Title: Ixodes ricinus Putative cathepsin b (A0A0K8RDY9)

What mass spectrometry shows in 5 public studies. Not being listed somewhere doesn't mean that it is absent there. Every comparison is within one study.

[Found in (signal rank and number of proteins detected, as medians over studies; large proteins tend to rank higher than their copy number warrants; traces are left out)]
- eggs	#64 of 210 (1 study)
- hemocytes	#100 of 220 (1 study)
- midgut	#400 of 800 (3 studies, 220 to 450)

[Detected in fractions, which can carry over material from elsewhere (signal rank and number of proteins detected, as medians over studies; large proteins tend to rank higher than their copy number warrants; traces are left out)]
- hemolymph plasma, blood plasma	#61 of 310 (1 study)

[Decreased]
- midgut of adult female Ixodes ricinus ticks; 1 day of feeding vs unfed: 2.1-fold (n=3)
- midgut of adult female Ixodes ricinus ticks; 3 days of feeding vs unfed: 2.8-fold (n=3)
- midgut of adult female Ixodes ricinus ticks; 5 days of feeding vs unfed: quantified only in Unfed (n=3)